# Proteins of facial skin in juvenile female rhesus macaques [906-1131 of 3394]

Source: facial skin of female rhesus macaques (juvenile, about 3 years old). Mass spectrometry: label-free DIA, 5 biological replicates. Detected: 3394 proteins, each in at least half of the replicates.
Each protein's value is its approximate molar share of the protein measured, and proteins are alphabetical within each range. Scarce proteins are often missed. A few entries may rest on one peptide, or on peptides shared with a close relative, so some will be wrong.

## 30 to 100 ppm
Id,Name
A0A1D5Q253,
A0A1D5Q2L0,
A0A1D5Q3F3,
A0A1D5Q499,
A0A1D5QB83,
A0A1D5QK09,
A0A1D5QKU8,
A0A1D5QQL7,
A0A1D5QRK1,
A0A1D5QTR4,High mobility group protein B3
A0A1D5QWP0,
A0A1D5QYW6,
A0A1D5R3Z1,
A0A1D5RC58,
A0A1D5RDY2,
A0A1D5RIU6,
ACLY,ATP-citrate synthase
ALDH6A1,"Methylmalonate-semialdehyde/malonate-semialdehyde dehydrogenase [acylating], mitochondrial"
ALDH9A1,Aldehyde dehydrogenase 9 family member A1
ALOX15,Arachidonate 15-lipoxygenase
APOB,Apolipoprotein B-100
ATIC,Bifunctional purine biosynthesis protein ATIC
ATP6V1B2,Vacuolar proton pump subunit B
AZGP1,Zinc-alpha-2-glycoprotein
CAPG,Macrophage-capping protein
CARHSP1,Calcium-regulated heat-stable protein 1
CCT4,T-complex protein 1 subunit delta
CMBL,Carboxymethylenebutenolidase homolog
CNFN,Cornifelin
COL15A1,Collagen alpha-1(XV) chain
CP,Ceruloplasmin
CST3,Cystatin-C
CYFIP1,Cytoplasmic FMR1-interacting protein 1 isoform a
EGK_02840,Ig-like domain-containing protein
EGK_04310,Density-regulated protein
EGK_08665,"Keratin, type I cytoskeletal 27"
EGK_09812,Basigin
EGK_12030,Large ribosomal subunit protein uL6
EGK_12517,Serine/threonine-protein phosphatase CPPED1
EGK_14564,Histone H2B
EGK_14738,Complement factor B
EGK_16782,Lysyl oxidase homolog
EMILIN1,EMILIN-1
ERICH3,Quinone oxidoreductase
F1D885,Anti-quaternary epitope monoclonal antibody heavy chain
F6RPS6,
F6UFR3,
F6W4A3,
F6WJ86,
F7BA07,
F7GG28,
F7GJF0,
F7HK90,
FH,"Fumarate hydratase, mitochondrial"
FKBP3,peptidylprolyl isomerase
FUCA2,Alpha-L-fucosidase
GARS1,Glycine--tRNA ligase
GDI1,Rab GDP dissociation inhibitor
GNG12,Guanine nucleotide-binding protein subunit gamma
GNL1,Guanine nucleotide-binding protein-like 1
GPD1L,Glycerol-3-phosphate dehydrogenase [NAD(+)]
GSTA3,Glutathione S-transferase
HAGH,"Hydroxyacylglutathione hydrolase, mitochondrial"
HSPA2,Heat shock-related 70 kDa protein 2
HSPA4,Heat shock 70 kDa protein 4
HSPB8,Heat shock protein beta-8
ILF3,Interleukin enhancer binding factor 3
IMMT,MICOS complex subunit MIC60
KLNJ,Kallikrein J
KPNB1,Importin subunit beta-1
KRT75,Keratin 75
LCLAT1,Lysocardiolipin acyltransferase 1
LIG3,DNA ligase
LOC705696,Eukaryotic translation initiation factor 3 subunit C
LRRC47,Leucine-rich repeat-containing protein 47
MPST,Sulfurtransferase
MTA2,Metastasis associated 1 family member 2
MTHFD1,"C-1-tetrahydrofolate synthase, cytoplasmic"
MTPN,Myotrophin
MYL6B,Myosin light chain 6B
NPM1,Nucleophosmin
NQO1,NAD(P)H dehydrogenase [quinone] 1
PGRMC2,Membrane-associated progesterone receptor component 2
PLIN1,Perilipin
PML,Protein PML
PPP1CB,Serine/threonine-protein phosphatase
PRDX4,thioredoxin-dependent peroxiredoxin
PSMA1,Proteasome subunit alpha type
PSMB2,Proteasome subunit beta
PSMC4,26S proteasome regulatory subunit 6B
QPRT,Nicotinate-nucleotide pyrophosphorylase [carboxylating]
RHOA,Ras homolog family member A
RPL12,Large ribosomal subunit protein uL11
SAMHD1,Deoxynucleoside triphosphate triphosphohydrolase SAMHD1
SCP2,Sterol carrier protein 2
SEPTIN9,Septin 9
SERINC2,Serine incorporator 2
SLC25A12,Calcium-binding mitochondrial carrier protein Aralar1
SLC25A6,ADP/ATP translocase
SNRPB,Small nuclear ribonucleoprotein-associated protein
SNX9,Sorting nexin
SQOR,"Sulfide:quinone oxidoreductase, mitochondrial"
SRP9,Signal recognition particle 9 kDa protein
TMED9,Transmembrane emp24 domain-containing protein 9
USMG5,Up-regulated during skeletal muscle growth protein 5
VPS29,Vacuolar protein sorting-associated protein 29

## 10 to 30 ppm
Gene or accession,Name
A0A1D5Q145,
A0A1D5Q1T9,
A0A1D5Q284,
A0A1D5Q2C4,
A0A1D5Q4P4,
A0A1D5Q901,
A0A1D5QAA8,
A0A1D5QBE0,
A0A1D5QG28,
A0A1D5QKT2,
A0A1D5QNC7,
A0A1D5QQW6,
A0A1D5QTJ0,
A0A1D5QUD4,
A0A1D5QUF4,
A0A1D5QUZ8,
A0A1D5QV29,
A0A1D5QW71,
A0A1D5R1B2,
A0A1D5R4Q7,
A0A1D5R848,
A0A1D5RF14,
A0A1D5RH63,
A0A1D5RKP9,
ACAT2,Acetyl-CoA acetyltransferase 2
ADSSL1,Adenylosuccinate synthetase isozyme 1
AFM,Afamin
ALDH7A1,Alpha-aminoadipic semialdehyde dehydrogenase
ANK3,Ankyrin 3
APC,Adenomatous polyposis coli protein
ATP1B1,Sodium/potassium-transporting ATPase subunit beta
ATP5PF,"ATP synthase peripheral stalk subunit F6, mitochondrial"
C9,Complement component C9
CASQ2,Calsequestrin
CNN2,Calponin
CNP,"2',3'-cyclic-nucleotide 3'-phosphodiesterase"
COTL1,Coactosin-like protein
CRIP2,Cysteine-rich protein 2
CTNND1,Catenin delta 1
EGK_03681,Cytokeratin-74
EGK_07364,Stomatin
EGK_09751,Serpin B10
EGK_10413,Peptidyl-prolyl cis-trans isomerase
EGK_10481,Suprabasin
EGK_10578,"Delta(3,5)-Delta(2,4)-dienoyl-CoA isomerase, mitochondrial"
EGK_12206,LIM zinc-binding domain-containing protein
EGK_13264,Carbonyl reductase (NADPH)
EGK_19348,Epiplakin
EHD1,EH domain-containing protein 1
EIF4A2,RNA helicase
ENSA,Alpha-endosulfine
EPHX1,Epoxide hydrolase
ESYT1,Extended synaptotagmin-1
F6T9J7,
F6TCP3,Platelet-activating factor acetylhydrolase IB subunit alpha1
F6ZGD7,
F7AX91,
F7BKH1,
F7BU07,
F7BZB2,
F7C7H6,
F7DV12,
F7EU16,
F7F880,
F7FVR3,
F7GSG4,
F7GX08,
FDPS,Farnesyl pyrophosphate synthase
FERMT2,Fermitin family homolog 2 isoform 2
FIS1,Claudin
G6PD,Glucose-6-phosphate 1-dehydrogenase
GK5,Glycerol kinase 5
H1FX,Histone H1x
IGF2R,Cation-independent mannose-6-phosphate receptor
IMPA1,Inositol-1-monophosphatase
KRAS,small monomeric GTPase
KRT74,Keratin 74
LEMD2,LEM domain-containing protein 2
LMNB1,Lamin B1
LOC114677048,trypsin
LOC708660,Ubiquinol-cytochrome c reductase hinge protein
LRRN4CL,LRRN4 C-terminal like
LSS,Terpene cyclase/mutase family member
MAPK3,Mitogen-activated protein kinase
MCTS1,Malignant T-cell-amplified sequence
MGST1,Microsomal glutathione S-transferase 1
MGST3,"Glutathione S-transferase 3, mitochondrial"
MLF2,Myeloid leukemia factor 2
MYBPH,Myosin-binding protein H
NAGA,Alpha-galactosidase
NAP1L4,Nucleosome assembly protein 1 like 4
ND3,NADH-ubiquinone oxidoreductase chain 3
NDUFB3,NADH dehydrogenase [ubiquinone] 1 beta subcomplex subunit 3
PACSIN3,Protein kinase C and casein kinase substrate in neurons 3
PEPD,Xaa-Pro dipeptidase
PFDN2,Prefoldin subunit 2
PLCD1,Phosphoinositide phospholipase C
PLIN4,Perilipin 4
PRXL2A,Peroxiredoxin-like 2A
RALY,RALY heteroous nuclear ribonucleoprotein
RDH11,NADP-retinol dehydrogenase
RPL32,Ribosomal protein L32
RRAS,RAS related
S100A16,Protein S100-A16
SEC61B,Protein transport protein Sec61 subunit beta
SEPTIN11,Septin
SLC25A24,Mitochondrial adenyl nucleotide antiporter SLC25A24
SNX3,Sorting nexin-3
SSPN,Sarcospan
SUCLG2,"Succinate--CoA ligase [GDP-forming] subunit beta, mitochondrial"
TECR,Very-long-chain enoyl-CoA reductase
TNNC1,"Troponin C, slow skeletal and cardiac muscles"
TPD52L2,TPD52 like 2
TST,Sulfurtransferase
U2AF2,Splicing factor U2AF subunit
UBE2I,Ubiquitin conjugating enzyme E2 I
UQCRQ,Cytochrome b-c1 complex subunit 8
USP5,Ubiquitin carboxyl-terminal hydrolase
VAPA,Vesicle-associated membrane protein-associated protein A
YWHAH,14-3-3 protein eta